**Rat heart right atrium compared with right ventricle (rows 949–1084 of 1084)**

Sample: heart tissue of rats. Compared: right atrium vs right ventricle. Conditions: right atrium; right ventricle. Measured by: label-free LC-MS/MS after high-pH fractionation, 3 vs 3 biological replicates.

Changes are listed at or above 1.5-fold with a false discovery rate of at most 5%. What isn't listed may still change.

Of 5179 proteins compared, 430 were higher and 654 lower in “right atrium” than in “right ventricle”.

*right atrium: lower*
- Plcd1 – phospholipase C, delta 1 [ENSRNOP00000042824]	1.8-fold, 3/3 agree
- ENSRNOG00000027694 – ribosomal protein S7-like [ENSRNOP00000011545]	1.8-fold, 3/3 agree
- Mrps27 – mitochondrial ribosomal protein S27 [ENSRNOP00000023286]	1.8-fold, 3/3 agree
- Rbx1 – ring-box 1, E3 ubiquitin protein ligase [ENSRNOP00000025979]	1.8-fold, 3/3 agree
- Mgll – Monoglyceride lipase [Q8R431]	1.8-fold, 3/3 agree
- Mrps14 – mitochondrial ribosomal protein S14 [ENSRNOP00000003460]	1.8-fold, 3/3 agree
- Cluh – clustered mitochondria (cluA/CLU1) homolog [ENSRNOP00000003687]	1.8-fold, 3/3 agree
- Mrpl50 – mitochondrial ribosomal protein L50 [ENSRNOP00000009677]	1.8-fold, 3/3 agree
- Cacna1c – calcium channel, voltage-dependent, L type, alpha 1C subunit [ENSRNOP00000009268]	1.7-fold, 3/3 agree
- Dld – dihydrolipoamide dehydrogenase [ENSRNOP00000008980]	1.7-fold, 3/3 agree
- RGD1559896 – similar to RIKEN cDNA 2310022B05 [ENSRNOP00000025512]	1.7-fold, 3/3 agree
- Slc25a12 – solute carrier family 25 (aspartate/glutamate carrier), member 12 [ENSRNOP00000032909]	1.7-fold, 3/3 agree
- Npepl1 – aminopeptidase-like 1 [ENSRNOP00000035430]	1.7-fold, 3/3 agree
- Ciapin1 – Anamorsin [Q5XID1]	1.7-fold, 3/3 agree
- Trap1 – TNF receptor-associated protein 1 [ENSRNOP00000008966]	1.7-fold, 3/3 agree
- Surf1 – uncharacterized LOC100912008 [ENSRNOP00000057954]	1.7-fold, 3/3 agree
- Stoml2 – Stomatin-like protein 2, mitochondrial [Q4FZT0]	1.7-fold, 3/3 agree
- Fkbp3 – FK506 binding protein 3 [ENSRNOP00000006531]	1.7-fold, 3/3 agree
- Mrps36 – mitochondrial ribosomal protein S36 [ENSRNOP00000065298]	1.7-fold, 3/3 agree
- Sccpdh – Saccharopine dehydrogenase-like oxidoreductase [Q6AY30]	1.7-fold, 3/3 agree
- Ppcs – phosphopantothenoylcysteine synthetase [ENSRNOP00000011392]	1.7-fold, 3/3 agree
- ENSRNOG00000050626 – ubiquitin-conjugating enzyme E2N [ENSRNOP00000065420]	1.7-fold, 3/3 agree
- Cdnf – Cerebral dopamine neurotrophic factor [P0C5I0]	1.7-fold, 3/3 agree
- Pmpcb – peptidase (mitochondrial processing) beta [ENSRNOP00000017017]	1.7-fold, 3/3 agree
- Gimap4 – GTPase, IMAP family member 4 [ENSRNOP00000038031]	1.7-fold, 3/3 agree
- Gcsh – Glycine cleavage system H protein, mitochondrial [Q5I0P2]	1.7-fold, 3/3 agree
- Vars2 – valyl-tRNA synthetase 2, mitochondrial [ENSRNOP00000046565]	1.7-fold, 3/3 agree
- Plin3 – perilipin 3 [ENSRNOP00000066344]	1.7-fold, 3/3 agree
- Rdh14 – retinol dehydrogenase 14 (all-trans/9-cis/11-cis) [ENSRNOP00000006020]	1.7-fold, 3/3 agree
- Pmpca – peptidase (mitochondrial processing) alpha [ENSRNOP00000037642]	1.7-fold, 3/3 agree
- Coasy – CoA synthase [ENSRNOP00000027061]	1.7-fold, 3/3 agree
- Smyd1 – SET and MYND domain containing 1 [ENSRNOP00000009184]	1.7-fold, 3/3 agree
- Arpc5l – actin related protein 2/3 complex, subunit 5-like [ENSRNOP00000019405]	1.7-fold, 3/3 agree
- Uqcc1 – ubiquinol-cytochrome c reductase complex assembly factor 1 [ENSRNOP00000066461]	1.7-fold, 3/3 agree
- Etfb – Electron transfer flavoprotein subunit beta [Q68FU3]	1.7-fold, 3/3 agree
- Slc25a13 – solute carrier family 25 (aspartate/glutamate carrier), member 13 [ENSRNOP00000013816]	1.7-fold, 3/3 agree
- Psme2 – Proteasome activator complex subunit 2 [Q63798]	1.7-fold, 3/3 agree
- Tns1 – tensin 1 [ENSRNOP00000032812]	1.7-fold, 3/3 agree
- Spata5 – spermatogenesis associated 5 [ENSRNOP00000023584]	1.7-fold, 3/3 agree
- Mif – Macrophage migration inhibitory factor [P30904]	1.7-fold, 3/3 agree
- Atp5po – ATP synthase peripheral stalk subunit OSCP, mitochondrial [Q06647]	1.7-fold, 3/3 agree
- Atp1b1 – ATPase, Na+/K+ transporting, beta 1 polypeptide [ENSRNOP00000003932]	1.7-fold, 3/3 agree
- Mrpl19 – mitochondrial ribosomal protein L19 [ENSRNOP00000009308]	1.7-fold, 3/3 agree
- Etl4 – enhancer trap locus 4 [ENSRNOP00000064855]	1.7-fold, 3/3 agree
- Kyat1 – cysteine conjugate-beta lyase, cytoplasmic [ENSRNOP00000021865]	1.7-fold, 3/3 agree
- Acad8 – acyl-Coenzyme A dehydrogenase family, member 8 [ENSRNOP00000067711]	1.7-fold, 3/3 agree
- Rap1a – Ras-related protein Rap-1A [P62836]	1.7-fold, 3/3 agree
- Jph2 – Junctophilin-2 [Q2PS20]	1.7-fold, 3/3 agree
- Nqo1 – NAD(P)H dehydrogenase, quinone 1 [ENSRNOP00000017175]	1.7-fold, 3/3 agree
- Rpia – ribose 5-phosphate isomerase A [ENSRNOP00000007927]	1.7-fold, 3/3 agree
- Ppat – Amidophosphoribosyltransferase [P35433]	1.7-fold, 3/3 agree
- Podxl – podocalyxin-like [ENSRNOP00000016991]	1.7-fold, 3/3 agree
- Fahd2a – fumarylacetoacetate hydrolase domain containing 2A [ENSRNOP00000018922]	1.7-fold, 3/3 agree
- Nudt19 – nudix (nucleoside diphosphate linked moiety X)-type motif 19 [ENSRNOP00000017153]	1.7-fold, 3/3 agree
- Acy1 – aminoacylase 1 [ENSRNOP00000015852]	1.7-fold, 3/3 agree
- Fgf1 – fibroblast growth factor 1 (acidic) [ENSRNOP00000018577]	1.7-fold, 3/3 agree
- Fermt2 – fermitin family member 2 [ENSRNOP00000012400]	1.7-fold, 3/3 agree
- Iars2 – isoleucyl-tRNA synthetase 2, mitochondrial [ENSRNOP00000054206]	1.7-fold, 3/3 agree
- Slc25a4 – solute carrier family 25 (mitochondrial carrier [ENSRNOP00000014704]	1.7-fold, 3/3 agree
- Adk – adenosine kinase [ENSRNOP00000016709]	1.7-fold, 3/3 agree
- Abcb8 – Mitochondrial potassium channel ATP-binding subunit [Q5RKI8]	1.7-fold, 3/3 agree
- Isoc2a – similar to isochorismatase domain containing 2 [ENSRNOP00000066553]	1.7-fold, 3/3 agree
- Prkaca – protein kinase, cAMP-dependent, catalytic, alpha [ENSRNOP00000044732]	1.7-fold, 3/3 agree
- Lonp1 – Lon protease homolog, mitochondrial [Q924S5]	1.6-fold, 3/3 agree
- Tnni3k – TNNI3 interacting kinase [ENSRNOP00000031479]	1.6-fold, 3/3 agree
- Mrpl15 – mitochondrial ribosomal protein L15 [ENSRNOP00000011619]	1.6-fold, 3/3 agree
- Abcd3 – ATP-binding cassette sub-family D member 3 [P16970]	1.6-fold, 3/3 agree
- Pter – N-acetyltaurine hydrolase [Q63530]	1.6-fold, 3/3 agree
- Atp5b – ATP synthase, H+ transporting, mitochondrial F1 complex, beta polypeptide [ENSRNOP00000003965]	1.6-fold, 3/3 agree
- Ldha – L-lactate dehydrogenase A chain [P04642]	1.6-fold, 3/3 agree
- Mrpl2 – Large ribosomal subunit protein uL2m [Q498T4]	1.6-fold, 3/3 agree
- Cyb5b – cytochrome b5 type B (outer mitochondrial membrane) [ENSRNOP00000015006]	1.6-fold, 3/3 agree
- Iqgap2 – IQ motif containing GTPase activating protein 2 [ENSRNOP00000029373]	1.6-fold, 3/3 agree
- Dguok – deoxyguanosine kinase [ENSRNOP00000062535]	1.6-fold, 3/3 agree
- Tbrg4 – transforming growth factor beta regulator 4 [ENSRNOP00000053972]	1.6-fold, 3/3 agree
- Abce1 – ATP-binding cassette, subfamily E (OABP), member 1 [ENSRNOP00000024753]	1.6-fold, 3/3 agree
- Gsk3a – glycogen synthase kinase 3 alpha [ENSRNOP00000027677]	1.6-fold, 3/3 agree
- Msrb3 – methionine sulfoxide reductase B3 [ENSRNOP00000061871]	1.6-fold, 3/3 agree
- Mfn1 – mitofusin 1 [ENSRNOP00000060265]	1.6-fold, 3/3 agree
- Gpc1 – glypican 1 [ENSRNOP00000066597]	1.6-fold, 3/3 agree
- Ehd1 – EH domain-containing protein 1 [Q641Z6]	1.6-fold, 3/3 agree
- Gfm2 – G elongation factor, mitochondrial 2 [ENSRNOP00000043087]	1.6-fold, 3/3 agree
- Mtx2 – metaxin 2 [ENSRNOP00000002134]	1.6-fold, 3/3 agree
- Hint1 – histidine triad nucleotide binding protein 1 [ENSRNOP00000000772]	1.6-fold, 3/3 agree
- Mrps35 – mitochondrial ribosomal protein S35 [ENSRNOP00000002520]	1.6-fold, 3/3 agree
- Akr7a2 – aldo-keto reductase family 7, member A2 (aflatoxin aldehyde reductase) [ENSRNOP00000024063]	1.6-fold, 3/3 agree
- Hagh – hydroxyacyl glutathione hydrolase [ENSRNOP00000020192]	1.6-fold, 3/3 agree
- Ilk – Scaffold protein ILK [Q99J82]	1.6-fold, 3/3 agree
- Itga7 – integrin, alpha 7 [ENSRNOP00000058370]	1.6-fold, 3/3 agree
- Sh3bgr – SH3 domain binding glutamate-rich protein [ENSRNOP00000063900]	1.6-fold, 3/3 agree
- Letm1 – Mitochondrial proton/calcium exchanger protein [Q5XIN6]	1.6-fold, 3/3 agree
- Anxa11 – annexin A11 [ENSRNOP00000014940]	1.6-fold, 3/3 agree
- Akr1c15 – Aldo-keto reductase family 1 member C15 [D3ZF77]	1.6-fold, 3/3 agree
- Iba57 – IBA57, iron-sulfur cluster assembly homolog (S. cerevisiae) [ENSRNOP00000038337]	1.6-fold, 3/3 agree
- Mrpl49 – mitochondrial ribosomal protein L49 [ENSRNOP00000028475]	1.6-fold, 3/3 agree
- Eef1a2 – eukaryotic translation elongation factor 1 alpha 2 [ENSRNOP00000016947]	1.6-fold, 3/3 agree
- Iffo2 – taste receptor, type 1, member 2 [ENSRNOP00000062857]	1.6-fold, 3/3 agree
- Hras – Harvey rat sarcoma virus oncogene [ENSRNOP00000022363]	1.6-fold, 3/3 agree
- ENSRNOG00000038678 – ribosomal protein L35a-like [ENSRNOP00000055825]	1.6-fold, 3/3 agree
- Cand2 – cullin-associated and neddylation-dissociated 2 (putative) [ENSRNOP00000014207]	1.6-fold, 3/3 agree
- Rpl8 – 60S ribosomal protein L8-like [ENSRNOP00000067080]	1.6-fold, 3/3 agree
- Ak3 – adenylate kinase 3 [ENSRNOP00000020744]	1.6-fold, 3/3 agree
- Alad – Delta-aminolevulinic acid dehydratase [P06214]	1.6-fold, 3/3 agree
- Parvb – parvin, beta [ENSRNOP00000015665]	1.6-fold, 3/3 agree
- Aldh7a1 – Alpha-aminoadipic semialdehyde dehydrogenase [Q64057]	1.6-fold, 3/3 agree
- Hbs1l – HBS1-like protein [Q6AXM7]	1.6-fold, 3/3 agree
- Carhsp1 – Calcium-regulated heat stable protein 1 [Q9WU49]	1.6-fold, 3/3 agree
- Dhodh – dihydroorotate dehydrogenase (quinone) [ENSRNOP00000061315]	1.6-fold, 3/3 agree
- Fam136a – Protein FAM136A [B0BN94]	1.6-fold, 3/3 agree
- Gpx4 – glutathione peroxidase 4 [ENSRNOP00000018691]	1.6-fold, 3/3 agree
- Pars2 – Probable proline--tRNA ligase, mitochondrial [Q5M7W7]	1.6-fold, 3/3 agree
- Abcf1 – ATP-binding cassette, subfamily F (GCN20), member 1 [ENSRNOP00000001049]	1.5-fold, 3/3 agree
- Ppp2r2a – Serine/threonine-protein phosphatase 2A 55 kDa regulatory subunit B alpha isoform [P36876]	1.5-fold, 3/3 agree
- Flad1 – flavin adenine dinucleotide synthetase 1 [ENSRNOP00000028030]	1.5-fold, 3/3 agree
- Zbed5 – zinc finger, BED-type containing 5 [ENSRNOP00000001220]	1.5-fold, 3/3 agree
- Ppp1r12b – protein phosphatase 1, regulatory subunit 12B [ENSRNOP00000006671]	1.5-fold, 3/3 agree
- Nudt2 – Bis(5'-nucleosyl)-tetraphosphatase [asymmetrical] [Q6PEC0]	1.5-fold, 3/3 agree
- Bpnt1 – 3(2), 5-bisphosphate nucleotidase 1 [ENSRNOP00000003249]	1.5-fold, 3/3 agree
- Glud1 – glutamate dehydrogenase 1 [ENSRNOP00000013789]	1.5-fold, 3/3 agree
- Asap2 – ArfGAP with SH3 domain, ankyrin repeat and PH domain 2 [ENSRNOP00000057153]	1.5-fold, 3/3 agree
- Atxn2 – ataxin 2 [ENSRNOP00000001691]	1.5-fold, 3/3 agree
- Mtfr1l – mitochondrial fission regulator 1-like [ENSRNOP00000022908]	1.5-fold, 3/3 agree
- Pgk1 – phosphoglycerate kinase 1 [ENSRNOP00000003390]	1.5-fold, 3/3 agree
- Mrps9 – mitochondrial ribosomal protein S9 [ENSRNOP00000021899]	1.5-fold, 3/3 agree
- Lap3 – Cytosol aminopeptidase [Q68FS4]	1.5-fold, 3/3 agree
- Mrps5 – mitochondrial ribosomal protein S5 [ENSRNOP00000020451]	1.5-fold, 3/3 agree
- Hibadh – 3-hydroxyisobutyrate dehydrogenase [ENSRNOP00000011069]	1.5-fold, 3/3 agree
- Inppl1 – Phosphatidylinositol 3,4,5-trisphosphate 5-phosphatase 2 [Q9WVR3]	1.5-fold, 3/3 agree
- Tuba4a – Tubulin alpha-4A chain [Q5XIF6]	1.5-fold, 3/3 agree
- Rnf114 – ring finger protein 114 [ENSRNOP00000012675]	1.5-fold, 3/3 agree
- As3mt – arsenite methyltransferase [ENSRNOP00000027223]	1.5-fold, 3/3 agree
- Aldoa – aldolase A, fructose-bisphosphate [ENSRNOP00000032320]	1.5-fold, 3/3 agree
- Perm1 – PPARGC1 and ESRR induced regulator, muscle 1 [ENSRNOP00000027476]	1.5-fold, 3/3 agree
- Eno3 – Beta-enolase [P15429]	1.5-fold, 3/3 agree
- Ssbp1 – single-stranded DNA binding protein 1, mitochondrial [ENSRNOP00000016217]	1.5-fold, 3/3 agree
- Gys1 – Glycogen [starch] synthase, muscle [A2RRU1]	1.5-fold, 3/3 agree